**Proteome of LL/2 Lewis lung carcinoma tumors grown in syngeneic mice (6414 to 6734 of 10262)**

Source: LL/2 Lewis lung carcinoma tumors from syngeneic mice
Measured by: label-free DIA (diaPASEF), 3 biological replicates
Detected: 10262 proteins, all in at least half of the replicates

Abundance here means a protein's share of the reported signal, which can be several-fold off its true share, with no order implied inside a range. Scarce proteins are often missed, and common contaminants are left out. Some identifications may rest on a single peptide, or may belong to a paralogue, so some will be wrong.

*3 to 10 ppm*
Symbol,Protein name
A1bg,Alpha-1B-glycoprotein
Aagab,Alpha- and gamma-adaptin-binding protein p34
Abcg1,ATP-binding cassette sub-family G member 1
Abhd11,sn-1-specific diacylglycerol lipase ABHD11
Abi2,Abl interactor 2
Abl1,Tyrosine-protein kinase ABL1
Acd,Adrenocortical dysplasia protein
Acyp2,Acylphosphatase-2
Adck1,AarF domain-containing protein kinase 1
Akap9,A-kinase anchor protein 9
Akr1c13,Aldo-keto reductase family 1 member C13
Aktip,AKT-interacting protein
Als2,Alsin
Ankrd54,Ankyrin repeat domain-containing protein 54
Aoah,Acyloxyacyl hydrolase
Ap5m1,AP-5 complex subunit mu-1
Ap5s1,AP-5 complex subunit sigma-1
Apbb2,Amyloid beta precursor protein binding family B member 2
Arhgap22,Rho GTPase-activating protein 22
Arhgef17,Rho guanine nucleotide exchange factor 17
Arhgef40,Rho guanine nucleotide exchange factor 40
Arl15,ADP-ribosylation factor-like protein 15
Arpp19,cAMP-regulated phosphoprotein 19
Asah2,Neutral ceramidase
Asb6,Ankyrin repeat and SOCS box protein 6
Atf7,Cyclic AMP-dependent transcription factor ATF-7
Atp6v1e2,V-type proton ATPase subunit E 2
Atrip,ATR-interacting protein
Atxn2,Ataxin-2
Aurka,Aurora kinase A
B3galnt1,"UDP-GalNAc:beta-1,3-N-acetylgalactosaminyltransferase 1"
B3GNT2,"N-acetyllactosaminide beta-1,3-N-acetylglucosaminyltransferase 2"
Bbx,HMG box transcription factor BBX
Bcr,Breakpoint cluster region protein
Blm,RecQ-like DNA helicase BLM
Bloc1s3,Biogenesis of lysosome-related organelles complex 1 subunit 3
Bltp3b,Bridge-like lipid transfer protein family member 3B
Brap,BRCA1-associated protein
Brd1,Bromodomain-containing protein 1
Brwd1,Bromodomain and WD repeat-containing protein 1
C1ra,Complement C1r-A subcomponent
C2cd2l,Phospholipid transfer protein C2CD2L
C8a,Complement component C8 alpha chain
Cacna1s,Voltage-dependent L-type calcium channel subunit alpha-1S
Camsap1,Calmodulin-regulated spectrin-associated protein 1
Cbx6,Chromobox protein homolog 6
Ccdc158,Coiled-coil domain-containing protein 158
Ccl8,C-C motif chemokine 8
Ccnl2,Cyclin-L2
Ccny,Cyclin-Y
Cdca7l,Cell division cycle-associated 7-like protein
Cdk14,Cyclin-dependent kinase 14
Cdk8,Cyclin-dependent kinase 8
Cdyl2,Chromodomain Y-like protein 2
Ceacam1,Cell adhesion molecule CEACAM1
Cenpb,Major centromere autoantigen B
Cenph,Centromere protein H
Cenpp,Centromere protein P
Cep250,Centrosome-associated protein CEP250
Cgrrf1,Cell growth regulator with RING finger domain protein 1
Chd6,Chromodomain-helicase-DNA-binding protein 6
Chic2,Cysteine-rich hydrophobic domain-containing protein 2
Chka,Choline kinase alpha
Chml,Rab proteins geranylgeranyltransferase component A 2
Cinp,Cyclin-dependent kinase 2-interacting protein
Ckap2,Cytoskeleton-associated protein 2
Clasrp,CLK4-associating serine/arginine rich protein
Clcn4,H(+)/Cl(-) exchange transporter 4
Cln8,Protein CLN8
Clstn1,Calsyntenin-1
Cmbl,Carboxymethylenebutenolidase homolog
Cnnm4,Metal transporter CNNM4
Cox4i2,"Cytochrome c oxidase subunit 4 isoform 2, mitochondrial"
Cpe,Carboxypeptidase E
Cramp1,Protein cramped-like
Csgalnact2,Chondroitin sulfate N-acetylgalactosaminyltransferase 2
Csnk1g1,Casein kinase I isoform gamma-1
Ctu1,Cytoplasmic tRNA 2-thiolation protein 1
Cyld,Ubiquitin carboxyl-terminal hydrolase CYLD
Cyth2,Cytohesin-2
Dcp1a,mRNA-decapping enzyme 1A
Ddr1,Epithelial discoidin domain-containing receptor 1
Ddx3y,ATP-dependent RNA helicase DDX3Y
Dennd4b,DENN domain-containing protein 4B
Dennd6a,Protein DENND6A
Dhdh,"Trans-1,2-dihydrobenzene-1,2-diol dehydrogenase"
Dhrs11,Dehydrogenase/reductase SDR family member 11
Dipk1a,Divergent protein kinase domain 1A
Dis3l,DIS3-like exonuclease 1
Dmtn,Dematin
Dnajb9,DnaJ homolog subfamily B member 9
Dnajc17,DnaJ homolog subfamily C member 17
Dph7,Diphthine methyltransferase
Dusp6,Dual specificity protein phosphatase 6
Eaf1,ELL-associated factor 1
Eif4ebp1,Eukaryotic translation initiation factor 4E-binding protein 1
Eln,Elastin
Eloa,Elongin-A
Elovl1,Very long chain fatty acid elongase 1
Entpd5,Ectonucleoside triphosphate diphosphohydrolase 5
Entpd7,Ectonucleoside triphosphate diphosphohydrolase 7
Ephx2,Bifunctional epoxide hydrolase 2
Erf,ETS domain-containing transcription factor ERF
Evc,EvC complex member EVC
Evi2b,Protein EVI2B
Faap100,Fanconi anemia core complex-associated protein 100
Fam114a1,Protein Noxp20
Fam76a,Protein FAM76A
Fbn2,Fibrillin-2
Fbxl4,F-box/LRR-repeat protein 4
Fbxo33,F-box only protein 33
Fbxo45,F-box/SPRY domain-containing protein 1
Fer,Tyrosine-protein kinase Fer
Fiz1,Flt3-interacting zinc finger protein 1
Fosl1,Fos-related antigen 1
Foxp1,Forkhead box protein P1
G6pc3,Glucose-6-phosphatase 3
Gabpb1,GA-binding protein subunit beta-1
Gatad1,GATA zinc finger domain-containing protein 1
Gemin8,Gem-associated protein 8
Gimap9,GTPase IMAP family member 9
Glt8d1,Glycosyltransferase 8 domain-containing protein 1
Gng7,Guanine nucleotide-binding protein G(I)/G(S)/G(O) subunit gamma-7
Gon7,EKC/KEOPS complex subunit GON7
Gpn1,GPN-loop GTPase 1
Gpn3,GPN-loop GTPase 3
Gpsm2,G-protein-signaling modulator 2
Gramd1b,Protein Aster-B
Gtf2h3,General transcription factor IIH subunit 3
Gtpbp8,GTP-binding protein 8
Gzme,Granzyme E
Haus2,HAUS augmin-like complex subunit 2
Herc2,E3 ubiquitin-protein ligase HERC2
Hmces,Abasic site processing protein HMCES
Hmcn1,Hemicentin-1
Hpgds,Hematopoietic prostaglandin D synthase
Hps3,BLOC-2 complex member HPS3
Hs6st1,Heparan-sulfate 6-O-sulfotransferase 1
Hspa1l,Heat shock 70 kDa protein 1-like
Hspb1,Heat shock protein beta-1
Idua,Alpha-L-iduronidase
Ift43,Intraflagellar transport protein 43 homolog
Ikzf1,DNA-binding protein Ikaros
Il18,Interleukin-18
Il6ra,Interleukin-6 receptor subunit alpha
Ino80c,INO80 complex subunit C
Inpp5f,Phosphatidylinositide phosphatase SAC2
Ints15,Integrator complex subunit 15
Jade3,Protein Jade-3
Jam3,Junctional adhesion molecule C
Jmjd8,JmjC domain-containing protein 8
Kbtbd4,Kelch repeat and BTB domain-containing protein 4
Klhdc8a,Kelch domain-containing protein 8A
Klhl11,Kelch-like protein 11
Klra2,Killer cell lectin-like receptor 2
Krit1,Krev interaction trapped protein 1
Lig4,DNA ligase 4
Lrrc8b,Volume-regulated anion channel subunit LRRC8B
Lsm14a,Protein LSM14 homolog A
Ly96,Lymphocyte antigen 96
Lztr1,Leucine-zipper-like transcriptional regulator 1
Madd,MAP kinase-activating death domain protein
Mafb,Transcription factor MafB
Marf1,Meiosis regulator and mRNA stability factor 1
Marveld1,MARVEL domain-containing protein 1
Mast2,Microtubule-associated serine/threonine-protein kinase 2
Mbl2,Mannose-binding protein C
Mcemp1,Mast cell-expressed membrane protein 1
Mdm2,E3 ubiquitin-protein ligase Mdm2
Med22,Mediator of RNA polymerase II transcription subunit 22
Med7,Mediator of RNA polymerase II transcription subunit 7
Med9,Mediator of RNA polymerase II transcription subunit 9
Mef2a,Myocyte-specific enhancer factor 2A
Mettl17,"Ribosome assembly protein METTL17, mitochondrial"
Mgmt,Methylated-DNA--protein-cysteine methyltransferase
Mis18bp1,Mis18-binding protein 1
Mknk1,MAP kinase-interacting serine/threonine-protein kinase 1
Mmp12,Macrophage metalloelastase
Mns1,Meiosis-specific nuclear structural protein 1
Mob2,MOB kinase activator 2
Mocs2,Molybdopterin synthase sulfur carrier subunit
Mospd1,Motile sperm domain-containing protein 1
Ms4a6b,Membrane-spanning 4-domains subfamily A member 6B
Msantd2,Myb/SANT-like DNA-binding domain-containing protein 2
Msrb2,"Methionine-R-sulfoxide reductase B2, mitochondrial"
Mtfr1,Mitochondrial fission regulator 1
Mthfd2l,"Bifunctional methylenetetrahydrofolate dehydrogenase/cyclohydrolase 2, mitochondrial"
Mtmr1,Phosphatidylinositol-3-phosphate phosphatase MTMR1
Mtnd4l,NADH-ubiquinone oxidoreductase chain 4L
Mtrf1l,"Peptide chain release factor 1-like, mitochondrial"
Myo1d,Unconventional myosin-Id
Naip2,Baculoviral IAP repeat-containing protein 1b
Ndc80,Kinetochore protein NDC80 homolog
Nek6,Serine/threonine-protein kinase Nek6
Nkap,NF-kappa-B-activating protein
Nphp1,Nephrocystin-1
Nr2c2ap,Nuclear receptor 2C2-associated protein
Nr2f2,COUP transcription factor 2
Nsun6,tRNA (cytosine(72)-C(5))-methyltransferase NSUN6
Nudt17,m7GpppN-mRNA hydrolase NUDT17
Nudt8,Mitochondrial coenzyme A diphosphatase NUDT8
P01756,Ig heavy chain V region MOPC 104E
P01801,Ig heavy chain V-III region J606
P01806,Ig heavy chain V region 441
P2ry2,P2Y purinoceptor 2
Pacrgl,PACRG-like protein
Pbx2,Pre-B-cell leukemia transcription factor 2
Pde7a,"High affinity 3',5'-cyclic-AMP phosphodiesterase 7A"
Pex26,Peroxisome assembly protein 26
Phf23,PHD finger protein 23
Pigo,"GPI ethanolamine phosphate transferase 3, catalytic subunit"
Pirb,Paired immunoglobulin-like receptor B
Plekha1,Pleckstrin homology domain-containing family A member 1
Plxnd1,Plexin-D1
Pnpla7,Patatin-like phospholipase domain-containing protein 7
Poc1a,POC1 centriolar protein homolog A
Polr2m,DNA-directed RNA polymerase II subunit GRINL1A
Ppcdc,Phosphopantothenoylcysteine decarboxylase
Prdm10,PR domain zinc finger protein 10
Prrx1,Paired mesoderm homeobox protein 1
Ptprm,Receptor-type tyrosine-protein phosphatase mu
Pxmp4,Peroxisomal membrane protein 4
Q3TQI7,Splicing factor C9orf78 homolog
Q80WR5,UPF0688 protein C1orf174 homolog
Q9CRC3,UPF0235 protein C15orf40 homolog
Q9CYI0,Protein Njmu-R1
Q9D9H8,Mitochondrial protein C2orf69 homolog
Rabepk,Rab9 effector protein with kelch motifs
Rad17,Cell cycle checkpoint protein RAD17
Rangrf,Ran guanine nucleotide release factor
Rbms3,"RNA-binding motif, single-stranded-interacting protein 3"
Rc3h1,Roquin-1
Rchy1,RING finger and CHY zinc finger domain-containing protein 1
Rere,Arginine-glutamic acid dipeptide repeats protein
Rgmb,Repulsive guidance molecule B
Riok2,Serine/threonine-protein kinase RIO2
Rnaseh2c,Ribonuclease H2 subunit C
Rnasel,2-5A-dependent ribonuclease
Rpp21,Ribonuclease P protein subunit p21
Rpusd2,Pseudouridylate synthase RPUSD2
Rrn3,RNA polymerase I-specific transcription initiation factor RRN3
Rspry1,RING finger and SPRY domain-containing protein 1
Samd4b,Protein Smaug homolog 2
Scaf1,"Splicing factor, arginine/serine-rich 19"
Scnm1,Sodium channel modifier 1
Scyl3,Protein-associating with the carboxyl-terminal domain of ezrin
Selenow,Selenoprotein W
Serac1,Protein SERAC1
Serpind1,Heparin cofactor 2
Sfn,14-3-3 protein sigma
Shkbp1,SH3KBP1-binding protein 1
Sik2,Serine/threonine-protein kinase SIK2
Slain2,SLAIN motif-containing protein 2
Slc25a29,Mitochondrial basic amino acids transporter
Slc25a31,ADP/ATP translocase 4
Slc25a42,Mitochondrial coenzyme A transporter SLC25A42
Slc26a11,Sodium-independent sulfate anion transporter
Slc35a5,UDP-sugar transporter protein SLC35A5
Slc36a1,Proton-coupled amino acid transporter 1
Slc38a1,Sodium-coupled neutral amino acid symporter 1
Slc43a1,Large neutral amino acids transporter small subunit 3
Slc44a1,Choline transporter-like protein 1
Slc52a2,"Solute carrier family 52, riboflavin transporter, member 2"
Slc6a4,Sodium-dependent serotonin transporter
Slc9a1,Sodium/hydrogen exchanger 1
Smad3,Mothers against decapentaplegic homolog 3
Smdt1,"Essential MCU regulator, mitochondrial"
Smim14,Small integral membrane protein 14
Smim7,Small integral membrane protein 7
Snrnp25,U11/U12 small nuclear ribonucleoprotein 25 kDa protein
Snx24,Sorting nexin-24
Snx29,Sorting nexin-29
Sorbs2,Sorbin and SH3 domain-containing protein 2
Spc25,Kinetochore protein Spc25
Stk11,Serine/threonine-protein kinase STK11
Strada,STE20-related kinase adapter protein alpha
Sugp2,SURP and G-patch domain-containing protein 2
Tafazzin,Tafazzin
Tbc1d9,TBC1 domain family member 9
Tbpl1,TATA box-binding protein-like 1
Tceanc2,Transcription elongation factor A N-terminal and central domain-containing protein 2
Tcn2,Transcobalamin-2
Tdp2,Tyrosyl-DNA phosphodiesterase 2
Tdrd3,Tudor domain-containing protein 3
Tex101,Testis-expressed protein 101
Tgfb1i1,Transforming growth factor beta-1-induced transcript 1 protein
Tlk2,Serine/threonine-protein kinase tousled-like 2
Tmem242,Transmembrane protein 242
Tmem50a,Transmembrane protein 50A
Tmem9,Proton-transporting V-type ATPase complex assembly regulator TMEM9
Tnfrsf22,Tumor necrosis factor receptor superfamily member 22
Tnfrsf23,Tumor necrosis factor receptor superfamily member 23
Tnni1,"Troponin I, slow skeletal muscle"
Trim11,E3 ubiquitin-protein ligase TRIM11
Trim41,E3 ubiquitin-protein ligase TRIM41
Tysnd1,Peroxisomal leader peptide-processing protease
Ube2l6,Ubiquitin/ISG15-conjugating enzyme E2 L6
Unkl,Putative E3 ubiquitin-protein ligase UNKL
Urm1,Ubiquitin-related modifier 1
Usp38,Ubiquitin carboxyl-terminal hydrolase 38
Usp53,Ubiquitin carboxyl-terminal hydrolase 53
Vamp2,Vesicle-associated membrane protein 2
Vasn,Vasorin
Wdr47,WD repeat-containing protein 47
Wdr54,WD repeat-containing protein 54
Wdr59,GATOR2 complex protein WDR59
Whr1,Winged helix repair factor 1
Wrap53,Telomerase Cajal body protein 1
Xpr1,Solute carrier family 53 member 1
Xylb,Xylulose kinase
Yeats2,YEATS domain-containing protein 2
Zc3h10,Zinc finger CCCH domain-containing protein 10
Zcchc17,Zinc finger CCHC domain-containing protein 17
Zfand6,AN1-type zinc finger protein 6
Znf131,Zinc finger protein 131
Znf239,Zinc finger protein 239
Znf280c,Zinc finger protein 280C
Znf593,Zinc finger protein 593
Znf668,Zinc finger protein 668
Znf787,Zinc finger protein 787
Zwint,Outer kinetochore KNL1 complex subunit ZWINT